# Cecal bile acids and lipid mediators in 129S6/SvEvTac mice on high-fat diet given vancomycin or placebo

129S6/SvEvTac mice drank water containing vancomycin, a poorly absorbed antibiotic against Gram-positive bacteria, from six weeks of age and were then fed a 60% fat diet for four weeks. They were compared with placebo-treated mice on the same diet. Cecal contents were analysed by reversed-phase LC-MS in negative mode, covering bile acids, fatty acids and eicosanoids.

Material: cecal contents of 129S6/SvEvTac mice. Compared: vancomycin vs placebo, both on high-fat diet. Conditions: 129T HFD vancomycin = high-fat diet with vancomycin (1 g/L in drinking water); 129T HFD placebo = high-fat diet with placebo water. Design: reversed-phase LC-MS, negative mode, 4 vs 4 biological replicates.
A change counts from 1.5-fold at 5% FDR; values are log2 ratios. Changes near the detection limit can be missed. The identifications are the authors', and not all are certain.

Of 35 compounds compared, 1 was higher and 10 lower in “129T HFD vancomycin” than in “129T HFD placebo”.

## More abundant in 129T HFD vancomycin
Molecule	Log2 fold change	Replicates agreeing	q
Taurocholic acid	+2.3	4/4	0.02

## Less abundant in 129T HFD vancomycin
Molecule	Log2 fold change	Replicates agreeing	q
Deoxycholic acid	-11.1	4/4	2e-07
Taurodeoxycholic acid	-10.0	4/4	4e-06
Cholic acid	-7.3	4/4	8e-05
beta-Muricholic acid	-6.8	4/4	4e-06
Chenodeoxycholic acid	-5.4	2/2	0.002
Taurolithocholic acid	-4.8	3/3	0.0005
Glycocholic acid	-3.7	4/4	0.01
PGE1	-3.5	2/2	0.005

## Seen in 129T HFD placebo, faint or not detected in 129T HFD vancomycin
Molecule	Replicates detected
alpha-Muricholic acid	4/4
Lithocholic acid	4/4

Taurocholic acid increases while deoxycholic and taurodeoxycholic acid drop about a thousandfold or more and taurolithocholic acid about 28-fold. Alpha-muricholic and lithocholic acid are not detected after treatment. Together these changes point to loss of the Gram-positive anaerobes that deconjugate and dehydroxylate bile acids.